Title: Chlamydomonas reinhardtii PRPL28 – Plastid ribosomal protein L28

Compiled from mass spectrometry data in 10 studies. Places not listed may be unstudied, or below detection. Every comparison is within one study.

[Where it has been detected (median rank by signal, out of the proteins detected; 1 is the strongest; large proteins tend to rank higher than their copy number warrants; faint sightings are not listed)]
- cultured cells; no. 350 of 1900 (9 studies, middle half 320 to 430)

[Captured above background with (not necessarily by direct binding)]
- anti-HA pull-downs from Chlamydomonas reinhardtii cells; HA-tagged uL5 pull-down (chloramphenicol) vs untagged control pull-down: 17-fold (n=3)
- anti-HA pull-downs from Chlamydomonas reinhardtii cells; HA-tagged uS3 pull-down (chloramphenicol) vs wild-type untagged control pull-down: 29-fold (n=3)